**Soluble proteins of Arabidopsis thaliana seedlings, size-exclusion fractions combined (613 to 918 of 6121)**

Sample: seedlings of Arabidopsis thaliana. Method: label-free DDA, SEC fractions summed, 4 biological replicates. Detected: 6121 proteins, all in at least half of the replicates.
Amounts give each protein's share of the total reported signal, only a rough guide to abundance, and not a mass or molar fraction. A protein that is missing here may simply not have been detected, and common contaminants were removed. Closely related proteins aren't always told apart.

DJ1B (Protein DJ-1 homolog B): 0.03%; GLPK (Glycerol kinase): 0.03%; ABCE2 (ABC transporter E family member 2): 0.03%; At2g21530 (SMAD/FHA domain-containing protein): 0.03%; RPN12A (26S proteasome non-ATPase regulatory subunit 8 homolog A): 0.03%; RPL21E (Large ribosomal subunit protein eL21x/eL21w): 0.03%; BCAT4 (Methionine aminotransferase BCAT4): 0.03%; BTR1 (Protein BTR1): 0.03%; CAD5 (Cinnamyl alcohol dehydrogenase 5): 0.03%; AT2G35040 (AICARFT/IMPCHase bienzyme family protein): 0.03%; TSN1 (Ribonuclease TUDOR 1): 0.03%; CP33 (RNA-binding protein CP33, chloroplastic): 0.03%; PDC1 (Pyruvate decarboxylase 1): 0.03%; At2g18110 (Elongation factor 1-delta 2): 0.03%; CLPT2 (ATP-dependent Clp protease ATP-binding subunit CLPT2, chloroplastic): 0.03%; THRRS (Threonine--tRNA ligase, mitochondrial 1): 0.03%; RPS25E (Small ribosomal subunit protein eS25w): 0.03%; TIF3F1 (Eukaryotic translation initiation factor 3 subunit F): 0.029%; CAD7 (Cinnamyl alcohol dehydrogenase 7): 0.029%; TRN1 (Transportin-1): 0.029%; At5g06290 (2-Cys peroxiredoxin BAS1-like, chloroplastic): 0.029%.
At3g59020 (Importin beta-like SAD2 homolog): 0.029%; At3g12390 (Nascent polypeptide-associated complex subunit alpha-like protein 1): 0.029%; At2g05830 (Methylthioribose-1-phosphate isomerase): 0.029%; PDIL1-4 (Protein disulfide isomerase-like 1-4): 0.029%; At1g03680 (Thioredoxin M1, chloroplastic): 0.029%; RPN7 (26S proteasome non-ATPase regulatory subunit 6 homolog): 0.029%; RH38 (DEAD-box ATP-dependent RNA helicase 38): 0.029%; RPL24B (Large ribosomal subunit protein eL24y): 0.029%; At3g62120 (Proline--tRNA ligase, cytoplasmic): 0.028%; CXE5 (Probable carboxylesterase 5): 0.028%; PPC3-1.2 (Probable protein phosphatase 2C 20): 0.028%; GRXS16 (Bifunctional monothiol glutaredoxin-S16, chloroplastic): 0.028%; FKBP62 (Peptidyl-prolyl cis-trans isomerase FKBP62): 0.028%; FFC (Signal recognition particle subunit SRP54, chloroplastic): 0.028%; At1g30630 (Coatomer subunit epsilon-1): 0.028%; GRF7 (14-3-3-like protein GF14 nu): 0.028%; At1g12010 (1-aminocyclopropane-1-carboxylate oxidase 3): 0.028%; AKR2A (Ankyrin repeat domain-containing protein 2A): 0.028%; ACLA-3 (ATP-citrate synthase alpha chain protein 3): 0.028%; At4g10320 (Isoleucine--tRNA ligase, cytoplasmic): 0.028%; At2g45300 (3-phosphoshikimate 1-carboxyvinyltransferase, chloroplastic): 0.027%.
At3g47590 (alpha/beta-Hydrolases superfamily protein): 0.027%; KAB1 (Probable voltage-gated potassium channel subunit beta): 0.027%; At3g58140 (Phenylalanine--tRNA ligase, chloroplastic/mitochondrial): 0.027%; PSRP2 (Small ribosomal subunit protein cS22): 0.027%; VEP1 (3-oxo-Delta(4,5)-steroid 5-beta-reductase): 0.027%; At4g34920 (PLC-like phosphodiesterases superfamily protein): 0.027%; At5g12110 (Elongation factor 1-beta 1): 0.027%; NAD-ME2 (NAD-dependent malic enzyme 2, mitochondrial): 0.027%; RPL9 (Large ribosomal subunit protein bL9c): 0.027%; SBP1 (Selenium-binding protein 1): 0.027%; CAC3 (Acetyl-coenzyme A carboxylase carboxyl transferase subunit alpha, chloroplastic): 0.027%; rps5 (Small ribosomal subunit protein uS5c): 0.027%; BOLA4 (Protein BOLA4, chloroplastic/mitochondrial): 0.027%; AT1G74910.2 (ADP-glucose pyrophosphorylase family protein): 0.027%; RPL23AB (Large ribosomal subunit protein uL23y): 0.027%; NAP1;1 (Nucleosome assembly protein 1;1): 0.027%; At4g33640 (Costars family protein At4g33640): 0.027%; PBB1 (Proteasome subunit beta type-7-A): 0.026%; PAP26 (Bifunctional purple acid phosphatase 26): 0.026%; ADG2 (Glucose-1-phosphate adenylyltransferase large subunit 1, chloroplastic): 0.026%; GRF8 (14-3-3-like protein G-BOX factor 14 kappa): 0.026%.
At3g11710 (Lysine--tRNA ligase, cytoplasmic): 0.026%; At4g02530 (Thylakoid lumenal 16.5 kDa protein, chloroplastic): 0.026%; SPP2 (Probable sucrose-phosphatase 2): 0.026%; BIG (Auxin transport protein BIG): 0.026%; HISN8 (Histidinol dehydrogenase, chloroplastic): 0.026%; CHY1 (3-hydroxyisobutyryl-CoA hydrolase 1): 0.026%; FQR1 (NAD(P)H dehydrogenase (quinone) FQR1): 0.026%; PXM16 (Insulin-degrading enzyme-like 1, peroxisomal): 0.026%; At5g43830 (Aluminium induced protein with YGL and LRDR motifs): 0.026%; ENO1 (Enolase 1, chloroplastic): 0.026%; PRXIIC (Peroxiredoxin-2C): 0.026%; CYOP (Probable cytosolic oligopeptidase A): 0.026%; PDIL2-1 (Protein disulfide-isomerase like 2-1): 0.026%; GWD3 (Phosphoglucan, water dikinase, chloroplastic): 0.025%; At2g33255 (Haloacid dehalogenase-like hydrolase domain-containing protein At2g33255): 0.025%; At1g60420 (Probable nucleoredoxin 1): 0.025%; GRXS12 (Monothiol glutaredoxin-S12, chloroplastic): 0.025%; EMB2360 (Glutathione reductase, chloroplastic): 0.025%; HSP70-14 (Heat shock 70 kDa protein 14): 0.025%; MAM3 (Methylthioalkylmalate synthase 3, chloroplastic): 0.025%; UGT74B1 (UDP-glycosyltransferase 74B1): 0.025%.
SPS1 (Sucrose-phosphate synthase 1): 0.025%; RANBP1A (Ran-binding protein 1 homolog a): 0.025%; LPD2 (Dihydrolipoyl dehydrogenase 2, chloroplastic): 0.025%; RPS24B (Small ribosomal subunit protein eS24y): 0.025%; CNX1 (Molybdopterin biosynthesis protein CNX1): 0.025%; RPL15 (Large ribosomal subunit protein uL15c): 0.025%; PCNA2 (Proliferating cell nuclear antigen 2): 0.025%; CPN60B3 (Chaperonin 60 subunit beta 3, chloroplastic): 0.025%; GSTU5 (Glutathione S-transferase U5): 0.025%; SBE2.2 (1,4-alpha-glucan-branching enzyme 2-2, chloroplastic/amyloplastic): 0.025%; RPL13AB (Large ribosomal subunit protein uL13y): 0.024%; EMB1144 (Chorismate synthase, chloroplastic): 0.024%; DXR (1-deoxy-D-xylulose 5-phosphate reductoisomerase, chloroplastic): 0.024%; AT5G44720 (Molybdenum cofactor sulfurase family protein): 0.024%; MORF9 (Multiple organellar RNA editing factor 9, chloroplastic): 0.024%; AT4G38220 (Peptidase M20/M25/M40 family protein): 0.024%; PSP (Phosphoserine phosphatase, chloroplastic): 0.024%; CSP2 (Cold shock protein 2): 0.024%; PBP2 (PYK10-binding protein 2): 0.024%; NLP3 (Omega-amidase, chloroplastic): 0.024%; ALDH10A9 (Aminoaldehyde dehydrogenase ALDH10A9, peroxisomal): 0.024%.
At1g23130 (Polyketide cyclase/dehydrase and lipid transport superfamily protein): 0.024%; AT1G01800 (NAD(P)-binding Rossmann-fold superfamily protein): 0.024%; PMM (Phosphomannomutase): 0.024%; MPPbeta (Probable mitochondrial-processing peptidase subunit beta, mitochondrial): 0.024%; CAP1 (Cyclase-associated protein 1): 0.024%; TGG2 (Myrosinase 2): 0.024%; FLA8 (Fasciclin-like arabinogalactan protein 8): 0.024%; ARD3 (Acireductone dioxygenase 3): 0.024%; BFRUCT4 (Acid beta-fructofuranosidase 4, vacuolar): 0.024%; At5g45170 (Haloacid dehalogenase-like hydrolase (HAD) superfamily protein): 0.023%; HEME1 (Uroporphyrinogen decarboxylase 1, chloroplastic): 0.023%; P5CSB (Delta-1-pyrroline-5-carboxylate synthase B): 0.023%; CAD4 (Cinnamyl alcohol dehydrogenase 4): 0.023%; CYS6 (Cysteine proteinase inhibitor 6): 0.023%; At3g63540 (Thylakoid lumenal 19 kDa protein, chloroplastic): 0.023%; At5g44320 (Eukaryotic translation initiation factor 3 subunit 7 (eIF-3)): 0.023%; At3g02760 (Histidine--tRNA ligase, cytoplasmic): 0.023%; RPL5 (Large ribosomal subunit protein uL5c): 0.023%; IMPA2 (Importin subunit alpha-2): 0.023%; NDPK2 (Nucleoside diphosphate kinase II, chloroplastic): 0.023%; HOP2 (Hsp70-Hsp90 organizing protein 2): 0.023%.
rps4 (Small ribosomal subunit protein uS4c): 0.023%; GSTU13 (Glutathione S-transferase U13): 0.023%; RABD2B (Ras-related protein RABD2b): 0.023%; GRF4 (14-3-3-like protein GF14 phi): 0.023%; UGD4 (UDP-glucose 6-dehydrogenase 4): 0.023%; PORB (Protochlorophyllide reductase B, chloroplastic): 0.023%; JAL11 (Jacalin-related lectin 11): 0.023%; At1g80480 (plastid transcriptionally active 17): 0.023%; clpP1 (Chloroplastic ATP-dependent Clp protease proteolytic subunit 1): 0.022%; At1g21440 (Phosphoenolpyruvate carboxylase family protein): 0.022%; XK2 (Xylulose kinase 2): 0.022%; rpl2-A (Large ribosomal subunit protein uL2cz/uL2cy): 0.022%; At5g14590 (Isocitrate dehydrogenase [NADP], chloroplastic/mitochondrial): 0.022%; RPS12C (Small ribosomal subunit protein eS12y): 0.022%; BETAB-AD (Beta-adaptin-like protein B): 0.022%; PP2AA3 (Serine/threonine-protein phosphatase 2A 65 kDa regulatory subunit A gamma isoform): 0.022%; APT3 (Adenine phosphoribosyltransferase 3): 0.022%; At2g38710 (Uncharacterized protein At2g38710): 0.022%; MET1 (Protein MET1, chloroplastic): 0.022%; CCaP1 (Cytosolic calcium-binding protein 1): 0.022%; MUR1 (GDP-mannose 4,6 dehydratase 2): 0.022%.
At4g10480 (Nascent polypeptide-associated complex subunit alpha-like protein 4): 0.022%; ERD14 (Dehydrin ERD14): 0.022%; MLS (Malate synthase): 0.022%; PAL1 (Phenylalanine ammonia-lyase 1): 0.022%; E1 ALPHA (Pyruvate dehydrogenase E1 component subunit alpha-1, mitochondrial): 0.022%; DHS1 (Phospho-2-dehydro-3-deoxyheptonate aldolase 1, chloroplastic): 0.022%; RPS7A (Small ribosomal subunit protein eS7z): 0.022%; MLP28 (MLP-like protein 28): 0.022%; AT3G57890 (Tubulin binding cofactor C domain-containing protein): 0.022%; At2g26230 (Uricase): 0.022%; OTU2 (OVARIAN TUMOR DOMAIN-containing deubiquitinating enzyme 2): 0.022%; RPL19A (Large ribosomal subunit protein eL19x): 0.022%; NAGK (Acetylglutamate kinase, chloroplastic): 0.022%; HISN4 (Imidazole glycerol phosphate synthase hisHF, chloroplastic): 0.022%; ACP3 (Acyl carrier protein 3, chloroplastic): 0.022%; CATHB3 (Cathepsin B-like protease 3): 0.022%; AT3G08030 (Protein of unknown function, DUF642): 0.022%; AT5G60160.1 (Zn-dependent exopeptidases superfamily protein): 0.022%; AT2G26740.1 (soluble epoxide hydrolase): 0.021%; SEC24A (Protein transport protein SEC24 A): 0.021%; ATX1 (Copper transport protein ATX1): 0.021%.
EMB3004 (Bifunctional 3-dehydroquinate dehydratase/shikimate dehydrogenase, chloroplastic): 0.021%; At4g17830 (Acetylornithine deacetylase): 0.021%; MDH2 (Malate dehydrogenase 2, cytoplasmic): 0.021%; PYRB (Aspartate carbamoyltransferase, chloroplastic): 0.021%; PER39 (Peroxidase 39): 0.021%; RPS23B/RPS23A (Small ribosomal subunit protein uS12y): 0.021%; AT1G63660 (GMP synthase (glutamine-hydrolyzing), putative / glutamine amidotransferase, putative): 0.021%; ASP3 (Aspartate aminotransferase 3, chloroplastic): 0.021%; At1g62020 (Coatomer subunit alpha-1): 0.021%; GLN1-1 (Glutamine synthetase cytosolic isozyme 1-1): 0.021%; RPL11 (Large ribosomal subunit protein uL11c): 0.021%; AMY3 (Alpha-amylase 3, chloroplastic): 0.021%; FAP1 (Fatty-acid-binding protein 1): 0.021%; APA1 (Aspartic proteinase A1): 0.021%; At1g14960 (Polyketide cyclase/dehydrase and lipid transport superfamily protein): 0.021%; PNP1 (Polyribonucleotide nucleotidyltransferase 1, chloroplastic): 0.021%; At1g72550 (Phenylalanine--tRNA ligase beta subunit, cytoplasmic): 0.021%; RPL4D (Large ribosomal subunit protein uL4y): 0.021%; GAL1 (Galactokinase): 0.021%; RPL30C (Large ribosomal subunit protein eL30x): 0.021%; AT3G02200 (Proteasome component (PCI) domain protein): 0.021%.
RPN10 (26S proteasome non-ATPase regulatory subunit 4 homolog): 0.021%; TKL-2 (Transketolase-2, chloroplastic): 0.021%; RPL10 (Large ribosomal subunit protein uL10c): 0.02%; rps3 (Small ribosomal subunit protein uS3c): 0.02%; CHLD (Magnesium-chelatase subunit ChlD, chloroplastic): 0.02%; HO1 (Heme oxygenase 1, chloroplastic): 0.02%; RPL28C (Large ribosomal subunit protein eL28y): 0.02%; RPL28A (Large ribosomal subunit protein eL28z): 0.02%; At1g66430 (Probable fructokinase-6, chloroplastic): 0.02%; AT1G18270 (ketose-bisphosphate aldolase class-II family protein): 0.02%; ALDH5F1 (Succinate-semialdehyde dehydrogenase, mitochondrial): 0.02%; RPL10AA (Large ribosomal subunit protein uL1z): 0.02%; At1g23440 (Peptidase C15, pyroglutamyl peptidase I-like): 0.02%; ABCI6 (ABC transporter I family member 6, chloroplastic): 0.02%; RAF1.1 (Rubisco accumulation factor 1.1, chloroplastic): 0.02%; AT1G56700 (Peptidase C15, pyroglutamyl peptidase I-like): 0.02%; At2g35010 (Thioredoxin O1, mitochondrial): 0.02%; DEGP1 (Protease Do-like 1, chloroplastic): 0.02%; RPS3AB (Small ribosomal subunit protein eS1y): 0.02%; AT4G21580 (oxidoreductase, zinc-binding dehydrogenase family protein): 0.02%; GLB1 (Nitrogen regulatory protein P-II homolog): 0.02%.
4CLL5 (Peroxisomal OPC-8:0-CoA ligase 1): 0.02%; PP2A4 (Serine/threonine-protein phosphatase PP2A-4 catalytic subunit): 0.02%; AT3G18860 (transducin family protein / WD-40 repeat family protein): 0.02%; HOP1 (Hsp70-Hsp90 organizing protein 1): 0.02%; PROC1 (Pyrroline-5-carboxylate reductase): 0.02%; ACX3 (Acyl-coenzyme A oxidase 3, peroxisomal): 0.02%; RPS26C (Small ribosomal subunit protein eS26x): 0.02%; ICL (Isocitrate lyase): 0.02%; MVD1 (Diphosphomevalonate decarboxylase MVD1, peroxisomal): 0.019%; NADP-ME4 (NADP-dependent malic enzyme 4, chloroplastic): 0.019%; MDAR3 (Monodehydroascorbate reductase 3): 0.019%; RPL4 (Large ribosomal subunit protein uL4c): 0.019%; RPL22B (Large ribosomal subunit protein eL22z): 0.019%; OVA9 (Glutamine--tRNA ligase, cytoplasmic): 0.019%; NAD-ME1 (NAD-dependent malic enzyme 1, mitochondrial): 0.019%; HISN1A (ATP phosphoribosyltransferase 1, chloroplastic): 0.019%; AT5G66420 (LOCATED IN: cellular_component unknown): 0.019%; CAND1 (Cullin-associated NEDD8-dissociated protein 1): 0.019%; JAL34 (Jacalin-related lectin 34): 0.019%; RPN8A (26S proteasome non-ATPase regulatory subunit 7 homolog A): 0.019%; IPP1 (Isopentenyl-diphosphate Delta-isomerase I, chloroplastic): 0.019%.
SVR3 (Putative elongation factor TypA-like SVR3, chloroplastic): 0.019%; ACR12 (ACT domain-containing protein ACR12): 0.019%; RPS11A (Small ribosomal subunit protein uS17z): 0.019%; ACX4 (Acyl-coenzyme A oxidase 4, peroxisomal): 0.019%; AGT2 (Alanine--glyoxylate aminotransferase 2 homolog 1, mitochondrial): 0.019%; AT3G53750.1 (actin 3): 0.019%; EDD1 (Glycine--tRNA ligase, chloroplastic/mitochondrial 2): 0.019%; TUBB7 (Tubulin beta-7 chain): 0.019%; rps2 (Small ribosomal subunit protein uS2c): 0.019%; PPA1 (Soluble inorganic pyrophosphatase 1): 0.019%; UGP1 (UTP--glucose-1-phosphate uridylyltransferase 1): 0.019%; REC1 (Protein REDUCED CHLOROPLAST COVERAGE 1): 0.019%; HPR2 (Glyoxylate/hydroxypyruvate reductase A HPR2): 0.019%; MSRB5 (Peptide methionine sulfoxide reductase B5): 0.019%; At1g75280 (Isoflavone reductase homolog P3): 0.019%; At2g33600 (NAD(P)-binding Rossmann-fold superfamily protein): 0.019%; IMDH3 (3-isopropylmalate dehydrogenase 3, chloroplastic): 0.019%; ATP1 (Probable pterin-4-alpha-carbinolamine dehydratase, chloroplastic): 0.019%; SPP (Stromal processing peptidase, chloroplastic): 0.019%; SSU3 (3-isopropylmalate dehydratase small subunit 3): 0.019%; GDH1 (Glutamate dehydrogenase 1): 0.019%.
RPL13 (Large ribosomal subunit protein uL13c): 0.019%; AT1G12230 (Aldolase superfamily protein): 0.019%; At1g04170 (eukaryotic translation initiation factor 2 gamma subunit): 0.019%; HDT2 (Histone deacetylase HDT2): 0.018%; BRR2A (DExH-box ATP-dependent RNA helicase DExH12): 0.018%; At4g15390 (HXXXD-type acyl-transferase family protein): 0.018%; CAM7 (Calmodulin-7): 0.018%; ISS1 (Aromatic aminotransferase ISS1): 0.018%; At2g39080 (NAD(P)-binding Rossmann-fold superfamily protein): 0.018%; ACT (Agmatine coumaroyltransferase): 0.018%; AT5G20060 (alpha/beta-Hydrolases superfamily protein): 0.018%; VLN2 (Villin-2): 0.018%; SRK2B (Serine/threonine-protein kinase SRK2B): 0.018%; PAPP5 (Serine/threonine-protein phosphatase 5): 0.018%; VIK (Serine/threonine-protein kinase VIK): 0.018%; AT5G25754 (RNA polymerase I-associated factor PAF67): 0.018%; EMB3003 (Dihydrolipoyllysine-residue acetyltransferase component 5 of pyruvate dehydrogenase complex, chloroplastic): 0.018%; STR18 (Thiosulfate sulfurtransferase 18): 0.018%; PFK7 (ATP-dependent 6-phosphofructokinase 7): 0.018%; RPS24A (Small ribosomal subunit protein eS24z): 0.018%; AT5G17710.1 (Co-chaperone GrpE family protein): 0.018%.
LGALDH (L-galactose dehydrogenase): 0.018%; PRP8A (Pre-mRNA-processing-splicing factor 8A): 0.018%; MSRB2 (Peptide methionine sulfoxide reductase B2, chloroplastic): 0.018%; OASC (Cysteine synthase, mitochondrial): 0.018%; MFP2 (Peroxisomal fatty acid beta-oxidation multifunctional protein MFP2): 0.018%; At5g26710 (Glutamate--tRNA ligase, cytoplasmic): 0.018%; UBA2 (Ubiquitin-activating enzyme E1 2): 0.018%; PFK5 (ATP-dependent 6-phosphofructokinase 5, chloroplastic): 0.018%; AT1G20225.1 (Thioredoxin superfamily protein): 0.018%; HSK (Homoserine kinase): 0.018%; HSP70-17 (Heat shock 70 kDa protein 17): 0.018%; TPL (Protein TOPLESS): 0.018%; SUS4 (Sucrose synthase 4): 0.017%; VHA-H (V-type proton ATPase subunit H): 0.017%; GDI1 (Guanosine nucleotide diphosphate dissociation inhibitor 1): 0.017%; ATJ3 (Chaperone protein dnaJ 3): 0.017%; LOX1 (Linoleate 9S-lipoxygenase 1): 0.017%; GATB (Glutamyl-tRNA(Gln) amidotransferase subunit B, chloroplastic/mitochondrial): 0.017%; AT3G11400 (eukaryotic translation initiation factor 3G1): 0.017%; RPL6A (Large ribosomal subunit protein eL6z): 0.017%; IBI1 (Aspartate--tRNA ligase 2, cytoplasmic): 0.017%.
RPS20 (Small ribosomal subunit protein bS20c): 0.017%; SPDSYN2 (Spermidine synthase 2): 0.017%; AT5G01650 (Tautomerase/MIF superfamily protein): 0.017%; RHM3 (Trifunctional UDP-glucose 4,6-dehydratase/UDP-4-keto-6-deoxy-D-glucose 3,5-epimerase/UDP-4-keto-L-rhamnose-reductase RHM3): 0.017%; CHI1 (Chalcone--flavanone isomerase 1): 0.017%; UPP (Uracil phosphoribosyltransferase, chloroplastic): 0.017%; At1g21065 (unknown protein): 0.017%; RPL24 (Large ribosomal subunit protein uL24c): 0.017%; HOL3 (Probable thiol methyltransferase 2): 0.017%; P67 (Pentatricopeptide repeat-containing protein At4g16390, chloroplastic): 0.017%; BCCP1 (Biotin carboxyl carrier protein of acetyl-CoA carboxylase 1, chloroplastic): 0.017%; PCAP1 (Plasma membrane-associated cation-binding protein 1): 0.017%.